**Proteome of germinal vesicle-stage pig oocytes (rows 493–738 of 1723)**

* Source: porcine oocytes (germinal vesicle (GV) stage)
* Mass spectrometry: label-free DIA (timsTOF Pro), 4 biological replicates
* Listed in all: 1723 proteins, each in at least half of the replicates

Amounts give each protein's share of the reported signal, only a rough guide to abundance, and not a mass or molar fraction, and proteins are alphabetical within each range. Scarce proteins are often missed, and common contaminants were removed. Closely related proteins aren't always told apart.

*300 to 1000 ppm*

| gene or accession | protein id | description |
| --- | --- | --- |
| A0A096ZXA2 | A0A096ZXA2 | non-specific serine/threonine protein kinase |
| A0A287AW71 | A0A287AW71 | 60S ribosomal protein L9 |
| A0A480EZK3 | A0A480EZK3 | CAD protein |
| A0A480HQB1 | A0A480HQB1 | Alpha-actinin-1 |
| A0A480HYY5 | A0A480HYY5 | dynamin GTPase |
| A0A480HZC8 | A0A480HZC8 | Tubulin-specific chaperone D |
| A0A480I449 | A0A480I449 | 3beta-hydroxysteroid 3-dehydrogenase |
| A0A480IPL8 | A0A480IPL8 | 4F2 cell-surface antigen heavy chain |
| A0A480IQC6 | A0A480IQC6 | Cytochrome b-c1 complex subunit 2, mitochondrial |
| A0A480IRC9 | A0A480IRC9 | ATP-binding cassette sub-family B member 8, mitochondrial isoform X1 |
| A0A480J0H5 | A0A480J0H5 | formyltetrahydrofolate dehydrogenase |
| A0A480J1R0 | A0A480J1R0 | DnaJ homolog subfamily C member 3 |
| A0A480JL46 | A0A480JL46 | Glyoxalase domain-containing protein 4 |
| A0A480JUM0 | A0A480JUM0 | Autophagy-related protein 16-1 isoform 1 |
| A0A480M2W5 | A0A480M2W5 | Catalase |
| A0A480ML26 | A0A480ML26 | FAST kinase domain-containing protein 4 isoform 1 |
| A0A480MQT1 | A0A480MQT1 | Bleomycin hydrolase |
| A0A480N303 | A0A480N303 | Calponin |
| A0A480NDJ2 | A0A480NDJ2 | Rho GDP-dissociation inhibitor 1 isoform a |
| A0A480NFB8 | A0A480NFB8 | Protein disulfide-isomerase |
| A0A480P340 | A0A480P340 | Isocitrate dehydrogenase |
| A0A480QZ41 | A0A480QZ41 | VPS35 endosomal protein-sorting factor-like |
| A0A480RP75 | A0A480RP75 | Acylglycerol kinase, mitochondrial |
| A0A480S836 | A0A480S836 | Glucose-6-phosphate isomerase |
| A0A480TIQ5 | A0A480TIQ5 | Prostaglandin F2 receptor negative regulator isoform X1 |
| A0A480TMT6 | A0A480TMT6 | Fibrinogen beta chain |
| A0A480UGN8 | A0A480UGN8 | Cytoskeleton-associated protein 4 |
| A0A480UUL9 | A0A480UUL9 | Ezrin |
| A0A480VLV1 | A0A480VLV1 | Translocation protein SEC62 |
| A0A480VRF4 | A0A480VRF4 | Vesicular integral-membrane protein VIP36 |
| A0A480WQB6 | A0A480WQB6 | Proteasome subunit beta |
| A0A480XVW4 | A0A480XVW4 | Ragulator complex protein LAMTOR3 isoform X2 |
| A0A480YGG5 | A0A480YGG5 | NADH dehydrogenase [ubiquinone] flavoprotein 1, mitochondrial |
| A0A480ZTX9 | A0A480ZTX9 | AP-3 complex subunit beta |
| A0A481BEU9 | A0A481BEU9 | Nucleotide exchange factor SIL1 |
| A0A4X1SGN5 | A0A4X1SGN5 | Retinoic acid receptor responder 1 |
| A0A4X1SMQ5 | A0A4X1SMQ5 | TLE family member 7 |
| A0A4X1SQ92 | A0A4X1SQ92 | Apoptotic protease-activating factor 1 |
| A0A4X1TV25 | A0A4X1TV25 | Adenylate cyclase |
| A0A4X1TYT9 | A0A4X1TYT9 | dCTP pyrophosphatase 1 |
| A0A4X1U0V3 | A0A4X1U0V3 | N-acetylated-alpha-linked acidic dipeptidase 2 |
| A0A4X1UD67 | A0A4X1UD67 | Calponin-homology (CH) domain-containing protein |
| A0A4X1UFU3 | A0A4X1UFU3 | Enhancer of mRNA-decapping protein 4 |
| A0A4X1UNK6 | A0A4X1UNK6 | NADH dehydrogenase [ubiquinone] 1 alpha subcomplex subunit 8 |
| A0A4X1UZ21 | A0A4X1UZ21 | Ankyrin-2 |
| A0A4X1V1F1 | A0A4X1V1F1 | N-acetyltransferase domain-containing protein |
| A0A4X1V7X9 | A0A4X1V7X9 | Endo/exonuclease/phosphatase domain-containing protein |
| A0A4X1VAV1 | A0A4X1VAV1 | phosphoribosylformylglycinamidine synthase |
| A0A4X1VEW0 | A0A4X1VEW0 | 60 kDa heat shock protein, mitochondrial |
| A0A4X1VTV1 | A0A4X1VTV1 | palmitoyl-protein hydrolase |
| A0A4X1W7I9 | A0A4X1W7I9 | Prostaglandin E synthase 3 |
| A0A4X1WD46 | A0A4X1WD46 | Glia maturation factor |
| A0A8D0K6P9 | A0A8D0K6P9 | Calcium-binding mitochondrial carrier protein Aralar1 |
| A0A8D0M2I3 | A0A8D0M2I3 | UBC core domain-containing protein |
| A0A8D0VPF2 | A0A8D0VPF2 | Ecm29 proteasome adaptor and scaffold |
| A0A8D1S5D4 | A0A8D1S5D4 | HMGB2 protein |
| ABCD3 | A0A0B8RZS8 | Chemokine (C-X3-C motif) ligand 1 |
| ACY1 | A0A287B8H8 | N-acyl-aliphatic-L-amino acid amidohydrolase |
| AIFM1 | A0A068CA64 | Mitochondrial apoptosis-inducing factor 1 transcript variant 1 |
| AKR1A1 | A0A8D1P823 | Aldo-keto reductase family 1 member A1 |
| ARPC4 | A0A4X1USZ2 | Actin-related protein 2/3 complex subunit 4 |
| ATP5PD | A0A287A2Y4 | ATP synthase subunit d, mitochondrial |
| ATP6V1A | A0A0B8S0B6 | H(+)-transporting two-sector ATPase |
| ATP6V1D | A0A286ZJL5 | V-type proton ATPase subunit D |
| AURKA | A0A286ZWN5 | Aurora kinase |
| BASP1 | A0A287ALA0 | Brain acid soluble protein 1 |
| BCL2L1 | A0A0B8S0B5 | Bcl-2-like protein 1 |
| CALR | A0A287AG29 | Calreticulin |
| CARS2 | A0A287A2J3 | cysteine--tRNA ligase |
| CAST | A0A286ZNA7 | Calpastatin |
| CCT4 | A0A4X1WBE6 | T-complex protein 1 subunit delta |
| CCT7 | A0A4X1W7V3 | T-complex protein 1 subunit eta |
| CMBL | A0A287A6V9 | Carboxymethylenebutenolidase homolog |
| CNPY2 | A0A4X1W9B8 | Saposin B-type domain-containing protein |
| COPS6 | A0A287AB66 | COP9 signalosome complex subunit 6 |
| COQ7 | A0A287A0B5 | 5-demethoxyubiquinone hydroxylase, mitochondrial |
| COX1 | A0A076ED98 | Cytochrome c oxidase subunit 1 |
| COX5B | Q5S3G4 | Cytochrome c oxidase subunit 5B, mitochondrial |
| COX6A1 | A0A287BGN0 | Cytochrome c oxidase subunit |
| CPNE2 | A0A287AKE4 | Copine-2 |
| CSNK2B | A0A4X1VH73 | Casein kinase II subunit beta |
| CYB5B | A0A287BA78 | Cytochrome b5 type B |
| DBN1 | A0A287A0I8 | Drebrin 1 |
| DDT | A0A4X1V3D9 | D-dopachrome tautomerase |
| DDX3X | A0A287AVQ1 | RNA helicase |
| DERL1 | A0A0B8RZM1 | Derlin |
| DNAJA2 | A0A4X1TXP8 | DnaJ heat shock protein family (Hsp40) member A2 |
| DPP7 | A0A286ZJD8 | Dipeptidyl peptidase 7 |
| DYNLRB1 | A0A287AAM0 | Dynein light chain roadblock |
| EHHADH | A0A480JQP2 | enoyl-CoA hydratase |
| EIF2S3 | A0A4X1V9N4 | protein-synthesizing GTPase |
| EIF3A | A0A0B8S089 | Eukaryotic translation initiation factor 3 subunit A |
| EIF3J | A0A287BAX8 | Eukaryotic translation initiation factor 3 subunit J |
| EPS15L1 | A0A286ZKT9 | Epidermal growth factor receptor pathway substrate 15 like 1 |
| ERP29 | A0A4X1TD86 | Endoplasmic reticulum resident protein 29 |
| ESYT2 | A0A286ZI47 | Extended synaptotagmin 2 |
| F2 | A0A4X1VLZ9 | Prothrombin |
| FCSK | A0A286ZV07 | Fucose kinase |
| FDXR | A0A287ASY8 | NADPH:adrenodoxin oxidoreductase, mitochondrial |
| FHL1 | A0A287AAL6 | Four and a half LIM domains 1 |
| FKBP6 | A0A480JS54 | peptidylprolyl isomerase |
| FOCAD | A0A287ACN7 | Focadhesin |
| GAPDH | G3CKJ2 | Glyceraldehyde-3-phosphate dehydrogenase |
| GDF9 | A0A4X1UVS7 | Growth/differentiation factor 9 |
| GFM2 | A0A287AA55 | Ribosome-releasing factor 2, mitochondrial |
| GLRX3 | A0A287BFB8 | Glutaredoxin 3 |
| GNAI3 | A0A4X1TDW5 | G protein subunit alpha i3 |
| GOSR1 | A0A286ZK62 | Golgi SNAP receptor complex member 1 |
| GOT2 | A0A287BH33 | Aspartate aminotransferase |
| GSS | A0A286ZRS0 | Glutathione synthetase |
| HADHB | A0A287BPJ7 | Hydroxyacyl-CoA dehydrogenase trifunctional multienzyme complex subunit beta |
| HEXB | A0A286ZKQ1 | Beta-hexosaminidase |
| HNRNPM | A0A287BL93 | Heteroous nuclear ribonucleoprotein M |
| HNRNPU | A0A286ZJR3 | Heterogeneous nuclear ribonucleoprotein U |
| HSPA4 | A0A4X1UWJ9 | Heat shock 70 kDa protein 4 |
| HSPH1 | A0A286ZMW4 | Heat shock protein 105 kDa |
| HUWE1 | A0A4X1V1Y8 | HECT-type E3 ubiquitin transferase |
| KARS1 | A0A287A3Q5 | Lysine--tRNA ligase |
| LMNA | A0A287AE06 | Lamin isoform A |
| LOC100519130 | A0A286ZSA5 | M20_dimer domain-containing protein |
| LOC100624067 | A0A4X1T8J9 | Cytochrome c oxidase subunit 4 |
| LSM2 | A0A4X1V9D9 | U6 snRNA-associated Sm-like protein LSm2 |
| MAP4 | A0A286ZXD9 | Microtubule-associated protein |
| MARS1 | A0A286ZP57 | Methionine--tRNA ligase, cytoplasmic |
| MON2 | A0A286ZIN5 | Protein MON2 homolog |
| MPC2 | A0A4X1V8M2 | Mitochondrial pyruvate carrier |
| MRM1 | A0A4X1SZ44 | SpoU_sub_bind domain-containing protein |
| MSH2 | A0A287BTM5 | DNA mismatch repair protein Msh2 |
| MYO1B | A0A287AIF2 | Myosin IB |
| NDC1 | A0A4X1WAX5 | Nucleoporin NDC1 |
| NDUFB11 | A0A287BMW6 | NADH dehydrogenase [ubiquinone] 1 beta subcomplex subunit 11, mitochondrial |
| NDUFS6 | A0A4X1THU2 | NADH dehydrogenase [ubiquinone] iron-sulfur protein 6, mitochondrial |
| NDUFV3 | A0A287AWH6 | NADH dehydrogenase [ubiquinone] flavoprotein 3, mitochondrial |
| NUCB1 | A0A286ZVT6 | Nucleobindin-1 |
| NUDCD3 | A0A287BST6 | NudC domain containing 3 |
| NUP205 | A0A0B8RZB4 | Nuclear pore complex protein Nup205 |
| OLA1 | A0A4X1UNV8 | Obg-like ATPase 1 |
| OS9 | A0A287A8P0 | OS9 endoplasmic reticulum lectin |
| OTULIN | A0A287AFW7 | OTU deubiquitinase with linear linkage specificity |
| PAFAH1B1 | A0A0B8RSG1 | Platelet-activating factor acetylhydrolase IB subunit alpha |
| PCBP2 | A0A287BHL0 | Poly(rC) binding protein 2 |
| PCNA | A0A287ABG2 | Proliferating cell nuclear antigen |
| PDPR | A0A0B8RSF3 | Pyruvate dehydrogenase phosphatase regulatory subunit |
| PEBP1 | A0A4X1TTH9 | Phosphatidylethanolamine binding protein 1 |
| PFDN6 | A0A4X1TGI0 | Prefoldin subunit 6 |
| PKM | A0A0B8S031 | Pyruvate kinase |
| PLA2G15 | A0A4X1UEL7 | Nuclear factor of activated T cells 3 |
| POMGNT2 | A0A4X1TGU2 | Protein O-linked-mannose beta-1,4-N-acetylglucosaminyltransferase 2 |
| PPCDC | A0A287BCN6 | Phosphopantothenoylcysteine decarboxylase |
| PPP1R7 | A0A8D0TG57 | Protein phosphatase 1 regulatory subunit 7 |
| PPP2R1A | A0A287BB72 | Serine/threonine-protein phosphatase 2A 65 kDa regulatory subunit A alpha isoform |
| PRMT5 | A0A287A026 | Protein arginine N-methyltransferase 5 |
| PSMA2 | A0A4X1UL20 | Proteasome subunit alpha type |
| PSMC4 | A0A287B4P8 | 26S proteasome regulatory subunit 6B |
| PTBP2 | A0A4X1TRZ1 | Polypyrimidine tract binding protein 2 |
| RAB18 | A0A4X1U5P7 | Ras-related protein Rab-18 |
| RPAP1 | A0A286ZNH7 | RNA polymerase II associated protein 1 |
| RPAP3 | A0A287A4S4 | RNA polymerase II associated protein 3 |
| RPL12 | A0A0B8RZ72 | 60S ribosomal protein L12 |
| RPL14 | A0A4X1TLP8 | 60S ribosomal protein L14 |
| RPL15 | A0A286ZL65 | Ribosomal protein L15 |
| RPL34 | Q29223 | Large ribosomal subunit protein eL34 |
| RPL7A | A0A0B8RSA9 | 60S ribosomal protein L7a |
| RPLP2 | A0A287B7U0 | 60S acidic ribosomal protein P2 |
| SEC22B | A0A0B8RSA5 | Vesicle-trafficking protein SEC22b |
| SFXN2 | A0A4X1TTL7 | Sidoreflexin |
| SLC12A4 | A0A287BAA6 | Solute carrier family 12 member 4 |
| SLC25A13 | A0A286ZKD4 | Solute carrier family 25 member 13 |
| SNX9 | A0A287AHV7 | Sorting nexin |
| SPG11 | A0A8D1TXN0 | SPG11 vesicle trafficking associated, spatacsin |
| SQSTM1 | A0A287BLE1 | Sequestosome 1 |
| SSR4 | A0A4X1T229 | Translocon-associated protein subunit delta |
| STUB1 | A0A287BGG6 | RING-type E3 ubiquitin transferase |
| TBCB | A0A4X1TBN3 | CAP-Gly domain-containing protein |
| TDH | A0A8D0I640 | L-threonine 3-dehydrogenase, mitochondrial |
| TGM2 | A0A0B8RZZ6 | Transglutaminase 2 |
| TMEM43 | A0A481D3P3 | Transmembrane protein 43 |
| TMX1 | A0A286ZVL1 | Thioredoxin related transmembrane protein 1 |
| UBA6 | A0A287AK02 | Ubiquitin like modifier activating enzyme 6 |
| UBE2K | A0A4X1V0N7 | E2 ubiquitin-conjugating enzyme |
| UBE2L3 | A0A4X1UVL2 | Ubiquitin conjugating enzyme E2 L3 |
| UBE2Q2 | A0A286ZUS7 | Ubiquitin conjugating enzyme E2 Q2 |
| UGP2 | A0A481C881 | UTP--glucose-1-phosphate uridylyltransferase |
| USP9X | A0A0B8RS61 | ubiquitinyl hydrolase 1 |
| VDAC1 | A0A4X1UV26 | Voltage-dependent anion-selective channel protein 1 |
| VPS26A | A0A287B900 | VPS26, retromer complex component A |
| XPO1 | A0A218PI30 | Exportin 1 |
| XRCC5 | A0A286ZIV3 | X-ray repair cross complementing 5 |
| YWHAG | A0A4X1UM41 | Tyrosine 3-monooxygenase/tryptophan 5-monooxygenase activation protein gamma |
| YWHAQ | A0A4X1UDE4 | 14-3-3 protein theta |
| ZAR1L | A0A287AST9 | Zygote arrest 1 like |

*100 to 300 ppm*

| gene or accession | protein id | description |
| --- | --- | --- |
| A0A068F143 | A0A068F143 | Glutathione peroxidase |
| A0A480EPA0 | A0A480EPA0 | Eukaryotic translation initiation factor 4E type 1B isoform X1 |
| A0A480HYV8 | A0A480HYV8 | Fibronectin |
| A0A480THA1 | A0A480THA1 | Glutathione S-transferase kappa 1 isoform a |
| A0A480V2R5 | A0A480V2R5 | 26S proteasome non-ATPase regulatory subunit 6 |
| A0A480V540 | A0A480V540 | 40S ribosomal protein S13 |
| A0A480XXH2 | A0A480XXH2 | Protein VAC14 homolog |
| A0A4X1SGV8 | A0A4X1SGV8 | Histidine--tRNA ligase, cytoplasmic |
| A0A4X1T9H7 | A0A4X1T9H7 | 40S ribosomal protein S23 |
| A0A4X1U0W6 | A0A4X1U0W6 | Developmental pluripotency-associated protein 3-like |
| A0A4X1U2W2 | A0A4X1U2W2 | Zinc finger protein 239-like |
| A0A5G2QMZ1 | A0A5G2QMZ1 | Zinc finger protein 239-like |
| ABCB7 | A0A286ZXE4 | ATP binding cassette subfamily B member 7 |
| ABCE1 | A0A4X1VHS3 | ATP binding cassette subfamily E member 1 |
| ADPGK | A0A0B8RT97 | ADP-dependent glucokinase |
| ADRM1 | A0A0B8S0C3 | Adhesion regulating molecule 1 |
| AKR7A2 | A0A4X1W617 | Aldo_ket_red domain-containing protein |
| ARHGAP1 | A0A287AZG0 | Rho GTPase activating protein 1 |
| BPGM | A0A286ZQ31 | Phosphoglycerate mutase |
| CCT2 | A0A4X1W256 | T-complex protein 1 subunit beta |
| CERS4 | A0A286ZL62 | Ceramide synthase 4 |
| CISD1 | A0A287ABR3 | ZnF_CDGSH domain-containing protein |
| COPE | A0A287A7D8 | Coatomer subunit epsilon |
| DENND4C | A0A286ZPQ4 | DENN domain containing 4C |
| EIF4G1 | A0A286ZZG7 | Eukaryotic translation initiation factor 4 gamma 1 |
| FGG | A0A4X1SSS2 | Fibrinogen gamma chain |
| FXR1 | A0A287B7I4 | FMR1 autosomal homolog 1 |
| IAH1 | A0A287B3A3 | Isoamyl acetate-hydrolyzing esterase 1 homolog |
| IDH2 | A0A286ZYE6 | Isocitrate dehydrogenase |
| KBTBD13 | A0A287AJW4 | Kelch repeat and BTB domain containing 13 |
| LANCL1 | A0A286ZXU8 | LanC like 1 |
| LMF2 | A0A287BK80 | Lipase maturation factor |
| MAIP1 | A0A286ZYM2 | Matrix AAA peptidase interacting protein 1 |
| MAT2A | A0A287BPL7 | Methionine adenosyltransferase 2A |
| MCM5 | A0A4X1TG38 | DNA replication licensing factor MCM5 |
| ME2 | A0A8D0JXA2 | Malic enzyme |
| MTAP | A0A480UBN5 | S-methyl-5'-thioadenosine phosphorylase |
| MYH11 | A0A287ASK1 | Myosin-11 |
| NDUFA9 | A0A287AE88 | NADH:ubiquinone oxidoreductase subunit A9 |
| NQO2 | A0A287AQM9 | N-ribosyldihydronicotinamide:quinone reductase 2 |
| OTUB1 | A0A4X1VGV7 | Ubiquitin thioesterase |
| PALD1 | A0A287BIB2 | Phosphatase domain containing paladin 1 |
| PHPT1 | P59083 | 14 kDa phosphohistidine phosphatase |
| POFUT2 | A0A287BD23 | GDP-fucose protein O-fucosyltransferase 2 |
| PRPS2 | A0A1B2TT56 | ribose-phosphate diphosphokinase |
| PTBP1 | A0A286ZKQ3 | Polypyrimidine tract-binding protein 1 |
| RALB | A0A4X1SFI5 | small monomeric GTPase |
| RASA1 | A0A287A3J8 | RAS p21 protein activator 1 |
| SLC25A51 | A0A286ZPD0 | Solute carrier family 25 member 51 |
| TPD52L2 | A0A287B1X5 | TPD52 like 2 |
| TXNDC17 | A0A286ZZM7 | Thioredoxin domain-containing protein 17 |
| UBE2G1 | A0A4X1ULI0 | Ankyrin repeat and FYVE domain containing 1 |
| VIRMA | A0A287ADU7 | Vir like m6A methyltransferase associated |
| VPS50 | A0A287B427 | VPS50 subunit of EARP/GARPII complex |
| WNK2 | A0A286ZKV7 | non-specific serine/threonine protein kinase |